Title: Kryptolebias marmoratus XP_017296418.1 – elongation factor 1-beta isoform X1

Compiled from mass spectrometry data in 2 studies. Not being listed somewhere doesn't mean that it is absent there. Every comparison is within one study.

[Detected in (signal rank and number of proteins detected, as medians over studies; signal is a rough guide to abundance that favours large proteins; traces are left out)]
liver: no. 140 of 800 (1 study)
gonad: no. 180 of 370 (1 study)
forebrain: no. 370 of 1200 (1 study)
brain: no. 440 of 810 (1 study)